## Protein changes in human NGN2-induced neurons at day 14 compared with the parent iPSCs [1-245 of 5401]

Human iPSCs carrying a doxycycline-inducible neurogenin-2 (NGN2) transgene were converted into excitatory cortical-like neurons and compared two weeks after induction with the undifferentiated stem cells. The procedure also replaces the stem-cell medium and vitronectin coating with BrainPhys containing B-27, BDNF and NT-3 on poly-L-ornithine and laminin, so differences reflect the whole differentiation protocol rather than NGN2 alone.

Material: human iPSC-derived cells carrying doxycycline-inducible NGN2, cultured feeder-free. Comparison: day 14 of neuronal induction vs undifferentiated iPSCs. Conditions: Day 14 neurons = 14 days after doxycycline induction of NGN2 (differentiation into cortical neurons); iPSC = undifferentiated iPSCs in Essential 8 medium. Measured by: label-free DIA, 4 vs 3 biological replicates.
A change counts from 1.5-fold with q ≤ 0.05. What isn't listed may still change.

Of 8054 proteins compared, 2771 were higher and 2630 lower in “Day 14 neurons” than in “iPSC”.

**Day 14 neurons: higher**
DCX – Neuronal migration protein doublecortin: 860-fold, 4/4 agree
NEFL – Neurofilament light polypeptide: 420-fold, 4/4 agree
INA – Alpha-internexin: 410-fold, 4/4 agree
NEFM – Neurofilament medium polypeptide: 350-fold, 4/4 agree
NAPB – Beta-soluble NSF attachment protein: 210-fold, 4/4 agree
GPM6A – Neuronal membrane glycoprotein M6-a: 200-fold, 4/4 agree
SNCG – Gamma-synuclein: 180-fold, 4/4 agree
CNTN1 – Contactin-1: 150-fold, 4/4 agree
GAP43 – Neuromodulin: 120-fold, 4/4 agree
SNCA – Alpha-synuclein: 110-fold, 4/4 agree
HSPA12A – Heat shock 70 kDa protein 12A: 96-fold, 4/4 agree
CPE – Carboxypeptidase E: 96-fold, 4/4 agree
FBLL1 – RNA 2'-O-methyltransferase FBLL1: 95-fold, 4/4 agree
NOVA2 – RNA-binding protein Nova-2: 92-fold, 4/4 agree
RUFY3 – Protein RUFY3: 84-fold, 4/4 agree
CADPS – Calcium-dependent secretion activator 1: 76-fold, 4/4 agree
TMOD2 – Tropomodulin-2: 75-fold, 4/4 agree
VAT1L – Synaptic vesicle membrane protein VAT-1 homolog-like: 73-fold, 4/4 agree
DPYSL4 – Dihydropyrimidinase-related protein 4: 73-fold, 4/4 agree
AP3B2 – AP-3 complex subunit beta-2: 72-fold, 4/4 agree
RAB3A – Ras-related protein Rab-3A: 71-fold, 4/4 agree
DLL3 – Delta-like protein 3: 62-fold, 4/4 agree
GDAP1L1 – Ganglioside-induced differentiation-associated protein 1-like 1: 61-fold, 4/4 agree
DCLK1 – Serine/threonine-protein kinase DCLK1: 56-fold, 4/4 agree
CTNND2 – Catenin delta-2: 53-fold, 4/4 agree
GNG2 – Guanine nucleotide-binding protein G(I)/G(S)/G(O) subunit gamma-2: 53-fold, 4/4 agree
EBF3 – Transcription factor COE3: 52-fold, 4/4 agree
NTM – Neurotrimin: 51-fold, 4/4 agree
ATCAY – Caytaxin: 51-fold, 4/4 agree
EDIL3 – EGF-like repeat and discoidin I-like domain-containing protein 3: 49-fold, 4/4 agree
PALM – Paralemmin-1: 47-fold, 4/4 agree
VAMP2 – Vesicle-associated membrane protein 2: 46-fold, 4/4 agree
TUBB3 – Tubulin beta-3 chain: 42-fold, 4/4 agree
CEND1 – Cell cycle exit and neuronal differentiation protein 1: 41-fold, 4/4 agree
SLC1A4 – Neutral amino acid transporter A: 41-fold, 4/4 agree
PLCB1 – 1-phosphatidylinositol 4,5-bisphosphate phosphodiesterase beta-1: 41-fold, 4/4 agree
CPLX2 – Complexin-2: 40-fold, 4/4 agree
STX1B – Syntaxin-1B: 40-fold, 4/4 agree
NCAM1 – Neural cell adhesion molecule 1: 39-fold, 4/4 agree
SRR – Serine racemase: 39-fold, 4/4 agree
CHGA – Chromogranin-A: 37-fold, 4/4 agree
DLG4 – Disks large homolog 4: 36-fold, 4/4 agree
AKR1C1 – Aldo-keto reductase family 1 member C1: 36-fold, 4/4 agree
ATP6V1G2 – V-type proton ATPase subunit G 2: 36-fold, 4/4 agree
SNCB – Beta-synuclein: 36-fold, 4/4 agree
ATP9A – Probable phospholipid-transporting ATPase IIA: 35-fold, 4/4 agree
PCBP4 – Poly(rC)-binding protein 4: 35-fold, 4/4 agree
DPYSL5 – Dihydropyrimidinase-related protein 5: 33-fold, 4/4 agree
PLPPR3 – Phospholipid phosphatase-related protein type 3: 32-fold, 4/4 agree
DNM1 – Dynamin-1: 31-fold, 4/4 agree
EPB41L1 – Band 4.1-like protein 1: 31-fold, 4/4 agree
LSAMP – Limbic system-associated membrane protein: 30-fold, 4/4 agree
ATAT1 – Alpha-tubulin N-acetyltransferase 1: 30-fold, 4/4 agree
GPC2 – Glypican-2: 29-fold, 4/4 agree
L1CAM – Neural cell adhesion molecule L1: 29-fold, 4/4 agree
ATP8A1 – Phospholipid-transporting ATPase IA: 29-fold, 4/4 agree
CACNB2 – Voltage-dependent L-type calcium channel subunit beta-2: 29-fold, 4/4 agree
IGFBPL1 – Insulin-like growth factor-binding protein-like 1: 27-fold, 4/4 agree
SEPTIN5 – Septin-5: 27-fold, 4/4 agree
GNAO1 – Guanine nucleotide-binding protein G(o) subunit alpha: 27-fold, 4/4 agree
SYT2 – Synaptotagmin-2: 27-fold, 4/4 agree

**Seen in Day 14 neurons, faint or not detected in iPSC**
PRPH – Peripherin: 4/4 replicates
TBC1D9 – TBC1 domain family member 9: 4/4 replicates
MAPT – Microtubule-associated protein tau: 4/4 replicates
RTN1 – Reticulon-1: 4/4 replicates
PCP4 – Calmodulin regulator protein PCP4: 4/4 replicates
ELAVL3 – ELAV-like protein 3: 4/4 replicates
SCN2A – Sodium channel protein type 2 subunit alpha: 4/4 replicates
P2RX3 – P2X purinoceptor 3: 4/4 replicates
CNRIP1 – CB1 cannabinoid receptor-interacting protein 1: 4/4 replicates
SNAP91 – Clathrin coat assembly protein AP180: 4/4 replicates
SYK – Tyrosine-protein kinase SYK: 4/4 replicates
SNAP25 – Synaptosomal-associated protein 25: 4/4 replicates
AMER2 – APC membrane recruitment protein 2: 4/4 replicates
NCAM2 – Neural cell adhesion molecule 2: 4/4 replicates
NDRG4 – Protein NDRG4: 4/4 replicates
NPTX1 – Neuronal pentraxin-1: 4/4 replicates
MTCL3 – Microtubule cross-linking factor 3: 4/4 replicates
ONECUT3 – One cut domain family member 3: 4/4 replicates
SCGN – Secretagogin: 4/4 replicates
PRRT2 – Proline-rich transmembrane protein 2: 4/4 replicates
BTBD17 – BTB/POZ domain-containing protein 17: 4/4 replicates
SEZ6L – Seizure 6-like protein: 4/4 replicates
NRXN2 – Neurexin-2: 4/4 replicates
SPOCK1 – Testican-1: 4/4 replicates
MAP6 – Microtubule-associated protein 6: 4/4 replicates
PLA2G6 – 85/88 kDa calcium-independent phospholipase A2: 4/4 replicates
CELF3 – CUGBP Elav-like family member 3: 4/4 replicates
GNG3 – Guanine nucleotide-binding protein G(I)/G(S)/G(O) subunit gamma-3: 4/4 replicates
SUSD2 – Sushi domain-containing protein 2: 4/4 replicates
GNAZ – Guanine nucleotide-binding protein G(z) subunit alpha: 4/4 replicates
MDGA1 – MAM domain-containing glycosylphosphatidylinositol anchor protein 1: 4/4 replicates
PCSK1N – ProSAAS: 4/4 replicates
PRKCE – Protein kinase C epsilon type: 4/4 replicates
MVP – Major vault protein: 4/4 replicates
STS – Steryl-sulfatase: 4/4 replicates
SPOCK3 – Testican-3: 4/4 replicates
LY6H – Lymphocyte antigen 6H: 4/4 replicates
TPPP – Tubulin polymerization-promoting protein: 4/4 replicates
FGF13 – Fibroblast growth factor 13: 4/4 replicates
PHYHIPL – Phytanoyl-CoA hydroxylase-interacting protein-like: 4/4 replicates
PPP2R5B – Serine/threonine-protein phosphatase 2A 56 kDa regulatory subunit beta isoform: 4/4 replicates
TMEM163 – Transmembrane protein 163: 4/4 replicates
SV2B – Synaptic vesicle glycoprotein 2B: 4/4 replicates
CELF4 – CUGBP Elav-like family member 4: 4/4 replicates
PCOLCE2 – Procollagen C-endopeptidase enhancer 2: 4/4 replicates
DACT3 – Dapper homolog 3: 4/4 replicates
NTRK2 – BDNF/NT-3 growth factors receptor: 4/4 replicates
PCSK1 – Neuroendocrine convertase 1: 4/4 replicates
CADM3 – Cell adhesion molecule 3: 4/4 replicates
MT-CYB – Cytochrome b: 4/4 replicates
XKR7 – XK-related protein 7: 4/4 replicates
ACYP2 – Acylphosphatase-2: 4/4 replicates
ADGRG1 – Adhesion G-protein coupled receptor G1: 4/4 replicates
ALDH1L2 – Mitochondrial 10-formyltetrahydrofolate dehydrogenase: 4/4 replicates
PPP1R1C – Protein phosphatase 1 regulatory subunit 1C: 4/4 replicates
GNG8 – Guanine nucleotide-binding protein G(I)/G(S)/G(O) subunit gamma-8: 4/4 replicates
PPFIA3 – Liprin-alpha-3: 4/4 replicates
TMEFF2 – Tomoregulin-2: 4/4 replicates
SULT4A1 – Sulfotransferase 4A1: 4/4 replicates
BHMT – Betaine--homocysteine S-methyltransferase 1: 4/4 replicates
CNTN2 – Contactin-2: 4/4 replicates
CACNB1 – Voltage-dependent L-type calcium channel subunit beta-1: 4/4 replicates

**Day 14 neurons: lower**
L1TD1 – LINE-1 type transposase domain-containing protein 1: 72-fold, 4/4 agree
PDLIM1 – PDZ and LIM domain protein 1: 54-fold, 2/2 agree
EPCAM – Epithelial cell adhesion molecule: 49-fold, 4/4 agree
OCLN – Occludin: 46-fold, 4/4 agree
PYCARD – Apoptosis-associated speck-like protein containing a CARD: 37-fold, 2/2 agree
CALD1 – Caldesmon: 35-fold, 4/4 agree
DNMT3B – DNA (cytosine-5)-methyltransferase 3B: 34-fold, 4/4 agree
VRTN – Vertnin: 28-fold, 2/2 agree
F11R – Junctional adhesion molecule A: 27-fold, 3/3 agree
PACSIN3 – Protein kinase C and casein kinase substrate in neurons protein 3: 26-fold, 3/3 agree
EPHA1 – Ephrin type-A receptor 1: 26-fold, 3/3 agree
TRIP6 – Thyroid receptor-interacting protein 6: 24-fold, 4/4 agree
YBX3 – Y-box-binding protein 3: 22-fold, 4/4 agree
TAGLN – Transgelin: 22-fold, 4/4 agree
DPPA4 – Developmental pluripotency-associated protein 4: 21-fold, 4/4 agree
IFITM3 – Interferon-induced transmembrane protein 3: 21-fold, 4/4 agree
CDCA2 – Cell division cycle-associated protein 2: 20-fold, 4/4 agree
PODXL – Podocalyxin: 19-fold, 4/4 agree
ANLN – Anillin: 19-fold, 3/3 agree
DSG2 – Desmoglein-2: 18-fold, 4/4 agree
TK1 – Thymidine kinase, cytosolic: 18-fold, 3/3 agree
DLGAP5 – Disks large-associated protein 5: 17-fold, 3/3 agree
RRM2 – Ribonucleoside-diphosphate reductase subunit M2: 16-fold, 4/4 agree
PAWR – PRKC apoptosis WT1 regulator protein: 16-fold, 4/4 agree
ZNF483 – Zinc finger protein 483: 16-fold, 4/4 agree
CDCA7L – Cell division cycle-associated 7-like protein: 16-fold, 2/2 agree
LSR – Lipolysis-stimulated lipoprotein receptor: 16-fold, 4/4 agree
SLC7A8 – Large neutral amino acids transporter small subunit 2: 16-fold, 4/4 agree
CCNB1 – G2/mitotic-specific cyclin-B1: 15-fold, 3/3 agree
AURKA – Aurora kinase A: 15-fold, 4/4 agree
CD2AP – CD2-associated protein: 15-fold, 4/4 agree
GJA1 – Gap junction alpha-1 protein: 14-fold, 4/4 agree
UBE2C – Ubiquitin-conjugating enzyme E2 C: 14-fold, 4/4 agree
CLDN6 – Claudin-6: 14-fold, 4/4 agree
JARID2 – Protein Jumonji: 14-fold, 4/4 agree
SPART – Spartin: 14-fold, 4/4 agree
GMNN – Geminin: 13-fold, 4/4 agree
MKI67 – Proliferation marker protein Ki-67: 13-fold, 4/4 agree
UTF1 – Undifferentiated embryonic cell transcription factor 1: 13-fold, 4/4 agree
TIMM8B – Mitochondrial import inner membrane translocase subunit Tim8 B: 13-fold, 4/4 agree
RBPMS – RNA-binding protein with multiple splicing: 13-fold, 4/4 agree
ZFAND6 – AN1-type zinc finger protein 6: 13-fold, 4/4 agree
RBPMS2 – RNA-binding protein with multiple splicing 2: 13-fold, 4/4 agree
HELLS – Lymphoid-specific helicase: 13-fold, 4/4 agree
RAB11FIP1 – Rab11 family-interacting protein 1: 13-fold, 4/4 agree
ERBB2 – Receptor tyrosine-protein kinase erbB-2: 13-fold, 4/4 agree
TJP2 – Tight junction protein 2: 12-fold, 4/4 agree
PLK1 – Serine/threonine-protein kinase PLK1: 12-fold, 3/3 agree
ITGB5 – Integrin beta-5: 11-fold, 4/4 agree
TGIF1 – Homeobox protein TGIF1: 11-fold, 2/2 agree
DSP – Desmoplakin: 11-fold, 4/4 agree
ESPL1 – Separin: 11-fold, 2/2 agree
INCENP – Inner centromere protein: 11-fold, 4/4 agree
RRP36 – Ribosomal RNA processing protein 36 homolog: 11-fold, 3/3 agree
FHOD1 – FH1/FH2 domain-containing protein 1: 11-fold, 3/3 agree
CNN2 – Calponin-2: 11-fold, 4/4 agree
TRIM25 – E3 ubiquitin/ISG15 ligase TRIM25: 11-fold, 4/4 agree
NOP53 – Ribosome biogenesis protein NOP53: 10-fold, 4/4 agree
PLS1 – Plastin-1: 10-fold, 2/2 agree
SLC29A1 – Equilibrative nucleoside transporter 1: 10-fold, 4/4 agree
PAPSS2 – Bifunctional 3'-phosphoadenosine 5'-phosphosulfate synthase 2: 10-fold, 4/4 agree

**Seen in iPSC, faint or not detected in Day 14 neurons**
PROCR – Endothelial protein C receptor: 3/3 replicates
ESRP1 – Epithelial splicing regulatory protein 1: 3/3 replicates
SHCBP1 – SHC SH2 domain-binding protein 1: 3/3 replicates
CDC20 – Cell division cycle protein 20 homolog: 3/3 replicates
ATRIP – ATR-interacting protein: 3/3 replicates
DTL – Denticleless protein homolog: 3/3 replicates
PLEKHF1 – Pleckstrin homology domain-containing family F member 1: 3/3 replicates
POLR3G – DNA-directed RNA polymerase III subunit RPC7: 3/3 replicates
RBM47 – RNA-binding protein 47: 3/3 replicates
CGN – Cingulin: 3/3 replicates
TNFRSF8 – Tumor necrosis factor receptor superfamily member 8: 3/3 replicates
CGNL1 – Cingulin-like protein 1: 3/3 replicates
TRIML2 – Probable E3 ubiquitin-protein ligase TRIML2: 3/3 replicates
EPHB4 – Ephrin type-B receptor 4: 3/3 replicates
BAIAP2L1 – BAR/IMD domain-containing adapter protein 2-like 1: 3/3 replicates
RBIS – Ribosomal biogenesis factor: 3/3 replicates
RAB25 – Ras-related protein Rab-25: 3/3 replicates
PLPP2 – Phospholipid phosphatase 2: 3/3 replicates
STX3 – Syntaxin-3: 3/3 replicates
GNA14 – Guanine nucleotide-binding protein subunit alpha-14: 3/3 replicates
SPINT1 – Kunitz-type protease inhibitor 1: 3/3 replicates
RPL22L1 – Ribosomal protein eL22-like: 3/3 replicates
DDX11L8 – Putative ATP-dependent DNA helicase DDX11-like protein 8: 3/3 replicates
CCNB2 – G2/mitotic-specific cyclin-B2: 3/3 replicates
JMJD8 – JmjC domain-containing protein 8: 3/3 replicates
ARHGAP8 – Rho GTPase-activating protein 8: 3/3 replicates
PRSS8 – Prostasin: 3/3 replicates
MMP25 – Matrix metalloproteinase-25: 3/3 replicates
SLC38A5 – Sodium-coupled neutral amino acid transporter 5: 3/3 replicates
B3GNT7 – UDP-GlcNAc:betaGal beta-1,3-N-acetylglucosaminyltransferase 7: 3/3 replicates
RAD51AP1 – RAD51-associated protein 1: 3/3 replicates
KIF18B – Kinesin-like protein KIF18B: 3/3 replicates
FBLIM1 – Filamin-binding LIM protein 1: 3/3 replicates
CDH3 – Cadherin-3: 3/3 replicates
SNTB1 – Beta-1-syntrophin: 3/3 replicates
ORMDL2 – ORM1-like protein 2: 3/3 replicates
CLSPN – Claspin: 3/3 replicates
IFRD2 – Interferon-related developmental regulator 2: 3/3 replicates
SFN – 14-3-3 protein sigma: 3/3 replicates
AP1M2 – AP-1 complex subunit mu-2: 3/3 replicates
OIP5 – Protein Mis18-beta: 3/3 replicates
CWC25 – Pre-mRNA-splicing factor CWC25 homolog: 3/3 replicates
CRYM – Ketimine reductase mu-crystallin: 3/3 replicates
SPAG5 – Sperm-associated antigen 5: 3/3 replicates
LAMC3 – Laminin subunit gamma-3: 3/3 replicates
CENPM – Centromere protein M: 3/3 replicates
FREM2 – FRAS1-related extracellular matrix protein 2: 3/3 replicates
SIX6 – Homeobox protein SIX6: 3/3 replicates
ESRP2 – Epithelial splicing regulatory protein 2: 3/3 replicates
PRELID1 – PRELI domain-containing protein 1, mitochondrial: 3/3 replicates
ZWINT – Outer kinetochore KNL1 complex subunit ZWINT: 3/3 replicates
BRCA1 – Breast cancer type 1 susceptibility protein: 3/3 replicates
BCL2L12 – Bcl-2-like protein 12: 3/3 replicates
BUB1 – Mitotic checkpoint serine/threonine-protein kinase BUB1: 3/3 replicates
DNA2 – DNA replication ATP-dependent helicase/nuclease DNA2: 3/3 replicates
PSRC1 – Proline/serine-rich coiled-coil protein 1: 3/3 replicates
MAP3K20 – Mitogen-activated protein kinase kinase kinase 20: 3/3 replicates
ID1 – DNA-binding protein inhibitor ID-1: 3/3 replicates
CCDC14 – Coiled-coil domain-containing protein 14: 3/3 replicates
DNAJC15 – DnaJ homolog subfamily C member 15: 3/3 replicates
NHSL3 – NHS-like protein 3: 3/3 replicates

The neurons gain neurofilaments, doublecortin, synucleins and synaptic machinery, with SNAP25, tau, the sodium channel SCN2A and AP180 detected only in the neurons. Epithelial junction proteins of the stem cells (occludin, EPCAM, F11R, cingulin) and proliferation proteins such as thymidine kinase, RRM2 and cyclin B1 drop sharply, consistent with loss of the pluripotent epithelial state and exit from the cell cycle.